Title: ddl (D-alanine--D-alanine ligase), Staphylococcus aureus

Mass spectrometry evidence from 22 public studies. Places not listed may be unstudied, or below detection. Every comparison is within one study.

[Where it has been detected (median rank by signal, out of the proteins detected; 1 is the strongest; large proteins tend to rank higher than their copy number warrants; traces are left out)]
* cultured cells — #290 of 1300 (22 studies, middle half 220 to 370)

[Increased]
* sorafenib-resistant isolate (1st) vs wild type — Staphylococcus aureus NCTC 8325 cells grown in B medium — 1.5× (n=4)
* nanopillar surface NW-850-5 vs smooth titanium control surface — Staphylococcus aureus Newman cells recovered from titanium discs after 24 h — 1.5× (n=3)
* Stk1 (pknB) disruption vs control sdrE disruption — Staphylococcus aureus USA300 JE2 transposon mutants grown overnight in Todd Hewitt broth — 2× (n=4)
* 3.13 µM I16 vs DMSO, exponential phase — Staphylococcus aureus NCTC 8325 cultures in exponential growth phase — 1.5× (n=3)
* growth on bovine serum vs growth on BHI — Staphylococcus aureus JE2 (MRSA) cultures grown on agar — 1.8× (n=5)
* growth in milk vs growth on BHI — Staphylococcus aureus JE2 (MRSA) cultures grown on agar — 2.2× (n=5)

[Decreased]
* 6 h vs 3 h of growth — secreted proteins from Staphylococcus aureus USA300 LAC cultures grown in TSB — 2.5× (n=4)
* 16 h vs 3 h of growth — secreted proteins from Staphylococcus aureus USA300 LAC cultures grown in TSB — 3.4× (n=4)